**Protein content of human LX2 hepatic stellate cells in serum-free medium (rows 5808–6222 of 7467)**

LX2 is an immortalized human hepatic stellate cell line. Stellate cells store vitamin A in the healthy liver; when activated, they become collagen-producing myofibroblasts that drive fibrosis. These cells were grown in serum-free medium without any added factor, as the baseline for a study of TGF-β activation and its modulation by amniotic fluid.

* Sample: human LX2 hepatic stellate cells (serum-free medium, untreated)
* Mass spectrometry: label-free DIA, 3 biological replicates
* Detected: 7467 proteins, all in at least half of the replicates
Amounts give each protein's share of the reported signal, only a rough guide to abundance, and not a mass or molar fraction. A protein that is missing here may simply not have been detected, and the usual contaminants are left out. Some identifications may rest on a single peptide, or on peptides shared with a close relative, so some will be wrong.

5808. NFATC4 [9.8 ppm]
5809. DGKZ [9.8 ppm]
5810. YTHDF1 [9.8 ppm]
5811. MXRA8 [9.8 ppm]
5812. UBE2L6 [9.8 ppm]
5813. DTX2 [9.8 ppm]
5814. METTL17 [9.8 ppm]
5815. MCUR1 [9.8 ppm]
5816. MLPH [9.8 ppm]
5817. MAGI3 [9.8 ppm]
5818. BICC1 [9.8 ppm]
5819. ZDHHC24 [9.8 ppm]
5820. TMLHE [9.8 ppm]
5821. SETD1A [9.8 ppm]
5822. MRAS [9.8 ppm]
5823. MOXD1 [9.7 ppm]
5824. CMSS1 [9.7 ppm]
5825. RBM15B [9.7 ppm]
5826. C18orf32 [9.7 ppm]
5827. CRYBG1 [9.7 ppm]
5828. FYN [9.7 ppm]
5829. COQ5 [9.7 ppm]
5830. BPGM [9.7 ppm]
5831. MAP2K6 [9.7 ppm]
5832. ST7 [9.7 ppm]
5833. TBC1D1 [9.7 ppm]
5834. NFIX [9.7 ppm]
5835. NGRN [9.7 ppm]
5836. RAPGEF2 [9.6 ppm]
5837. PHF8 [9.6 ppm]
5838. DNTTIP2 [9.6 ppm]
5839. PRKD2 [9.6 ppm]
5840. RAVER2 [9.6 ppm]
5841. BRF2 [9.6 ppm]
5842. FNIP1 [9.6 ppm]
5843. E2F4 [9.6 ppm]
5844. MELK [9.6 ppm]
5845. RNF181 [9.6 ppm]
5846. PHF19 [9.6 ppm]
5847. MKRN2 [9.6 ppm]
5848. CDK13 [9.6 ppm]
5849. ZC3H7A [9.5 ppm]
5850. LMTK2 [9.5 ppm]
5851. WDFY2 [9.5 ppm]
5852. ABLIM1 [9.5 ppm]
5853. ZNF316 [9.5 ppm]
5854. MAMLD1 [9.5 ppm]
5855. PRKRIP1 [9.5 ppm]
5856. NEK4 [9.5 ppm]
5857. PPIP5K1 [9.5 ppm]
5858. SRBD1 [9.5 ppm]
5859. ATF7 [9.5 ppm]
5860. ATR [9.5 ppm]
5861. PTPN3 [9.5 ppm]
5862. BRMS1 [9.5 ppm]
5863. SMYD3 [9.5 ppm]
5864. ZBTB7A [9.5 ppm]
5865. TRERF1 [9.5 ppm]
5866. NUDT18 [9.5 ppm]
5867. MGAT4B [9.5 ppm]
5868. SPC24 [9.5 ppm]
5869. IFT56 [9.5 ppm]
5870. GPR108 [9.5 ppm]
5871. NBEA [9.4 ppm]
5872. CMIP [9.4 ppm]
5873. ZEB2 [9.4 ppm]
5874. COQ8B [9.4 ppm]
5875. NACC2 [9.4 ppm]
5876. PTGES [9.4 ppm]
5877. PNMA1 [9.4 ppm]
5878. CHAF1A [9.4 ppm]
5879. TRAF3 [9.4 ppm]
5880. INPP5F [9.4 ppm]
5881. FZD6 [9.4 ppm]
5882. CARD16 [9.4 ppm, seen in 2 of 3]
5883. CCDC90B [9.4 ppm]
5884. FERMT1 [9.4 ppm]
5885. PIK3CA [9.4 ppm]
5886. GCDH [9.4 ppm]
5887. ACAD10 [9.3 ppm]
5888. TIPIN [9.3 ppm]
5889. EDEM3 [9.3 ppm]
5890. THADA [9.3 ppm]
5891. CDC42BPA [9.3 ppm]
5892. SLCO3A1 [9.3 ppm]
5893. NT5C3A [9.3 ppm]
5894. PPP2R2D [9.3 ppm]
5895. RIDA [9.3 ppm]
5896. FAS [9.3 ppm]
5897. SMARCA2 [9.3 ppm]
5898. NDUFAF8 [9.2 ppm]
5899. WDR83 [9.2 ppm]
5900. NEK1 [9.2 ppm]
5901. SARDH [9.2 ppm]
5902. PPAN [9.2 ppm]
5903. PEAR1 [9.2 ppm]
5904. ADGRG1 [9.2 ppm]
5905. TECPR2 [9.2 ppm]
5906. ATM [9.2 ppm]
5907. ATP7A [9.2 ppm]
5908. LAMTOR4 [9.2 ppm, seen in 2 of 3]
5909. ZNF217 [9.2 ppm]
5910. ATP6V0C [9.2 ppm]
5911. BRK1 [9.2 ppm]
5912. NFX1 [9.2 ppm]
5913. PHC2 [9.2 ppm]
5914. CBR4 [9.2 ppm]
5915. APPBP2 [9.2 ppm]
5916. SETDB1 [9.2 ppm]
5917. FBXW5 [9.2 ppm]
5918. LRP6 [9.2 ppm]
5919. ARL1 [9.1 ppm]
5920. LZTR1 [9.1 ppm]
5921. EFNB2 [9.1 ppm]
5922. EXTL3 [9.1 ppm]
5923. EZH2 [9.1 ppm]
5924. PLXND1 [9.1 ppm]
5925. KBTBD4 [9.1 ppm]
5926. MID1 [9.1 ppm]
5927. CLYBL [9.1 ppm]
5928. RPP25 [9.1 ppm]
5929. CHPF2 [9.1 ppm]
5930. DLG3 [9.1 ppm]
5931. EP400P1 [9.1 ppm]
5932. KIDINS220 [9.1 ppm]
5933. ABHD17C [9.1 ppm]
5934. PARP16 [9.1 ppm]
5935. TIGAR [9 ppm]
5936. SLC35A1 [9 ppm]
5937. CD109 [9 ppm]
5938. RPS6KB2 [9 ppm]
5939. RWDD2B [9 ppm]
5940. POT1 [9 ppm]
5941. HAX1 [9 ppm]
5942. D2HGDH [9 ppm]
5943. SAP30BP [9 ppm]
5944. PCDHGB5 [9 ppm]
5945. TMEM132A [9 ppm]
5946. GPATCH2 [9 ppm]
5947. SLC4A8 [9 ppm]
5948. ARID2 [9 ppm]
5949. DIP2C [8.9 ppm]
5950. VAMP4 [8.9 ppm]
5951. NDST1 [8.9 ppm]
5952. PUS7L [8.9 ppm]
5953. FBXO3 [8.9 ppm]
5954. MTHFR [8.9 ppm]
5955. BIRC2 [8.9 ppm]
5956. NBR1 [8.9 ppm]
5957. TSHZ3 [8.9 ppm]
5958. NSUN6 [8.9 ppm]
5959. DDX11 [8.9 ppm]
5960. TULP3 [8.9 ppm]
5961. CPSF4 [8.9 ppm]
5962. ETV4 [8.9 ppm]
5963. L3MBTL3 [8.9 ppm]
5964. RASSF1 [8.9 ppm]
5965. C1orf122 [8.9 ppm]
5966. STAMBPL1 [8.9 ppm]
5967. PI4KB [8.9 ppm]
5968. SIK3 [8.9 ppm]
5969. DGKQ [8.8 ppm]
5970. PHKA2 [8.8 ppm]
5971. TTC9 [8.8 ppm]
5972. C19orf47 [8.8 ppm]
5973. MTA1 [8.8 ppm]
5974. RAD9A [8.8 ppm]
5975. LRP11 [8.8 ppm]
5976. PUM3 [8.8 ppm]
5977. FAM110A [8.8 ppm]
5978. DCAF5 [8.8 ppm]
5979. LOXL1 [8.8 ppm]
5980. CCDC150 [8.8 ppm, seen in 2 of 3]
5981. SIK2 [8.8 ppm]
5982. BLTP3B [8.7 ppm]
5983. CUEDC1 [8.7 ppm]
5984. CYTH2 [8.7 ppm]
5985. PASK [8.7 ppm]
5986. SSBP3 [8.7 ppm]
5987. AATF [8.7 ppm]
5988. EXOSC1 [8.7 ppm]
5989. KIAA0513 [8.7 ppm]
5990. PHLPP1 [8.7 ppm]
5991. LIN9 [8.7 ppm]
5992. PTOV1 [8.7 ppm]
5993. TMEM35B [8.7 ppm]
5994. RSRC2 [8.7 ppm]
5995. ANKRD39 [8.7 ppm]
5996. LIMK2 [8.7 ppm]
5997. MAPKAPK3 [8.7 ppm]
5998. ARVCF [8.7 ppm]
5999. NCOA2 [8.7 ppm]
6000. TRA2B [8.6 ppm]
6001. AFF1 [8.6 ppm]
6002. PSMB10 [8.6 ppm]
6003. GPCPD1 [8.6 ppm]
6004. DKK1 [8.6 ppm]
6005. DYNC2H1 [8.6 ppm]
6006. CARD10 [8.6 ppm]
6007. AMOTL1 [8.6 ppm]
6008. BRAP [8.6 ppm]
6009. ISG20 [8.6 ppm]
6010. NR2F6 [8.6 ppm]
6011. TXNL4B [8.6 ppm]
6012. STX11 [8.6 ppm]
6013. ADAT1 [8.6 ppm]
6014. ARNT [8.6 ppm]
6015. FBXL15 [8.6 ppm]
6016. FMR1 [8.6 ppm]
6017. MAFF [8.6 ppm]
6018. WDR45B [8.6 ppm]
6019. PIK3CD [8.6 ppm]
6020. NGEF [8.5 ppm]
6021. MAP2K5 [8.5 ppm]
6022. PRPF18 [8.5 ppm]
6023. NUP42 [8.5 ppm]
6024. WASHC2C [8.5 ppm]
6025. RAET1L [8.5 ppm]
6026. CHCHD5 [8.5 ppm]
6027. CRTC2 [8.5 ppm]
6028. NAGPA [8.5 ppm]
6029. HID1 [8.5 ppm]
6030. WHAMM [8.5 ppm]
6031. CNTRL [8.5 ppm]
6032. ERGIC2 [8.5 ppm]
6033. MANBAL [8.4 ppm]
6034. SUPT7L [8.4 ppm]
6035. POP7 [8.4 ppm]
6036. POC1A [8.4 ppm]
6037. BBX [8.4 ppm]
6038. MTFR1 [8.4 ppm]
6039. LRATD2 [8.4 ppm]
6040. TMEM231 [8.4 ppm]
6041. SLC39A1 [8.4 ppm]
6042. NSD3 [8.4 ppm]
6043. CHMP1B [8.4 ppm]
6044. RLIM [8.4 ppm]
6045. MAGED1 [8.3 ppm]
6046. APEX2 [8.3 ppm]
6047. AGPAT5 [8.3 ppm]
6048. RBMS1 [8.3 ppm]
6049. KIFC3 [8.3 ppm]
6050. C8orf82 [8.3 ppm]
6051. MCM10 [8.3 ppm]
6052. SPG7 [8.3 ppm]
6053. ZNF512B [8.3 ppm]
6054. STXBP4 [8.3 ppm]
6055. BCL7C [8.3 ppm, seen in 2 of 3]
6056. USP40 [8.3 ppm]
6057. NDUFA3 [8.3 ppm]
6058. CMTM4 [8.3 ppm]
6059. IL1RAP [8.3 ppm]
6060. DSTYK [8.3 ppm]
6061. NKAP [8.3 ppm]
6062. MMTAG2 [8.3 ppm]
6063. ADAM19 [8.3 ppm]
6064. GTF2H1 [8.3 ppm]
6065. IFNGR1 [8.3 ppm]
6066. INPP5A [8.3 ppm]
6067. TYSND1 [8.3 ppm]
6068. FOXC2 [8.3 ppm]
6069. INCENP [8.2 ppm]
6070. RGPD5 [8.2 ppm]
6071. SH2D5 [8.2 ppm]
6072. MAPKBP1 [8.2 ppm]
6073. P3H4 [8.2 ppm]
6074. DDX60 [8.2 ppm]
6075. NARF [8.2 ppm]
6076. PTCD1 [8.2 ppm]
6077. MRPL32 [8.2 ppm]
6078. ABHD16A [8.2 ppm]
6079. PTCD2 [8.2 ppm]
6080. NGDN [8.2 ppm]
6081. FBXO45 [8.1 ppm]
6082. EDRF1 [8.1 ppm]
6083. ANGEL1 [8.1 ppm]
6084. WDR6 [8.1 ppm]
6085. PTGFRN [8.1 ppm]
6086. PARP9 [8.1 ppm]
6087. EEF1AKMT1 [8.1 ppm]
6088. RALGAPA2 [8.1 ppm]
6089. MITF [8.1 ppm]
6090. MED14 [8.1 ppm]
6091. RBM15 [8.1 ppm]
6092. C1orf159 [8.1 ppm]
6093. RNF146 [8.1 ppm]
6094. OSGEPL1 [8.1 ppm]
6095. LRRC15 [8.1 ppm]
6096. ZBTB11 [8.1 ppm]
6097. NUP58 [8 ppm]
6098. NLRX1 [8 ppm]
6099. DIPK1A [8 ppm]
6100. MAP3K11 [8 ppm]
6101. SPHK2 [8 ppm]
6102. SNTB1 [8 ppm]
6103. POGK [8 ppm]
6104. THEM4 [8 ppm]
6105. CHMP5 [8 ppm]
6106. E2F3 [8 ppm]
6107. WDR20 [8 ppm]
6108. DCAF13 [7.9 ppm]
6109. ERCC4 [7.9 ppm]
6110. WTAP [7.9 ppm]
6111. TMEM87A [7.9 ppm]
6112. HDAC5 [7.9 ppm]
6113. CHCHD1 [7.9 ppm]
6114. TMEM47 [7.9 ppm]
6115. USP34 [7.9 ppm]
6116. RBMX2 [7.9 ppm]
6117. HTRA1 [7.9 ppm]
6118. MUL1 [7.9 ppm]
6119. SEC11A [7.9 ppm]
6120. MLKL [7.9 ppm]
6121. GALNT10 [7.9 ppm]
6122. REPIN1 [7.8 ppm]
6123. TENT4A [7.8 ppm]
6124. CD302 [7.8 ppm]
6125. PCDH10 [7.8 ppm]
6126. WDR47 [7.8 ppm]
6127. WDR89 [7.8 ppm]
6128. USP33 [7.8 ppm]
6129. KRI1 [7.8 ppm]
6130. RHPN2P1 [7.8 ppm]
6131. DHX34 [7.8 ppm]
6132. MED8 [7.8 ppm]
6133. RELB [7.8 ppm]
6134. NME4 [7.8 ppm]
6135. MBLAC1 [7.8 ppm]
6136. SLC35A5 [7.8 ppm]
6137. APBA3 [7.8 ppm]
6138. PMS1 [7.8 ppm]
6139. TGFBI [7.8 ppm]
6140. FEM1B [7.8 ppm]
6141. JPH2 [7.7 ppm]
6142. PHKA1 [7.7 ppm]
6143. PPP1R9B [7.7 ppm]
6144. UBE2E3 [7.7 ppm]
6145. SPG11 [7.7 ppm]
6146. PARD3B [7.7 ppm]
6147. NLRP2 [7.7 ppm]
6148. ZFAND3 [7.7 ppm]
6149. PATZ1 [7.7 ppm]
6150. SHFL [7.7 ppm]
6151. GPRASP2 [7.7 ppm]
6152. KIN [7.7 ppm]
6153. PIGH [7.7 ppm]
6154. DGAT1 [7.7 ppm]
6155. SNRPC [7.7 ppm]
6156. MTFMT [7.7 ppm]
6157. KIAA1217 [7.7 ppm]
6158. SLC25A19 [7.7 ppm]
6159. GALNS [7.7 ppm]
6160. CDC123 [7.7 ppm]
6161. MIOS [7.6 ppm]
6162. ARFRP1 [7.6 ppm]
6163. ZSCAN18 [7.6 ppm]
6164. AP5S1 [7.6 ppm]
6165. NIP7 [7.6 ppm]
6166. NISCH [7.6 ppm]
6167. EMSY [7.6 ppm]
6168. SH3RF3 [7.6 ppm]
6169. DENND1A [7.6 ppm]
6170. DAB2IP [7.6 ppm]
6171. HROB [7.6 ppm]
6172. CPAP [7.6 ppm]
6173. KIF3C [7.5 ppm]
6174. PARS2 [7.5 ppm]
6175. BST1 [7.5 ppm]
6176. KCTD3 [7.5 ppm]
6177. INSIG1 [7.5 ppm]
6178. TXNL4A [7.5 ppm]
6179. LMOD1 [7.5 ppm]
6180. ASPM [7.5 ppm]
6181. KLF13 [7.5 ppm]
6182. BRD9 [7.5 ppm]
6183. NUDT19 [7.5 ppm]
6184. RXRA [7.5 ppm]
6185. LDAF1 [7.5 ppm]
6186. TBX3 [7.5 ppm]
6187. COMMD10 [7.5 ppm]
6188. CD320 [7.5 ppm, seen in 2 of 3]
6189. GARRE1 [7.5 ppm]
6190. NRXN3 [7.5 ppm]
6191. C8orf33 [7.5 ppm]
6192. ADCY6 [7.5 ppm]
6193. MAP4K2 [7.5 ppm]
6194. MSANTD2 [7.5 ppm]
6195. MEGF8 [7.5 ppm]
6196. PRR3 [7.5 ppm]
6197. MBOAT2 [7.4 ppm]
6198. OXNAD1 [7.4 ppm]
6199. ABHD4 [7.4 ppm]
6200. MGA [7.4 ppm]
6201. BCL2L12 [7.4 ppm]
6202. TDP1 [7.4 ppm]
6203. GNPTG [7.4 ppm]
6204. KNOP1 [7.4 ppm]
6205. PRR14L [7.4 ppm]
6206. SIN3B [7.4 ppm]
6207. BRD3 [7.4 ppm]
6208. RMC1 [7.4 ppm]
6209. GALC [7.4 ppm]
6210. XPC [7.4 ppm]
6211. SLC38A1 [7.4 ppm]
6212. CDPF1 [7.4 ppm]
6213. TRAF6 [7.4 ppm]
6214. NATD1 [7.4 ppm, seen in 2 of 3]
6215. CYFIP2 [7.4 ppm]
6216. BARD1 [7.4 ppm]
6217. TICAM2 [7.4 ppm]
6218. MAGI1 [7.3 ppm]
6219. PKLR [7.3 ppm]
6220. RCBTB1 [7.3 ppm]
6221. MTG1 [7.3 ppm]
6222. POC5 [7.3 ppm]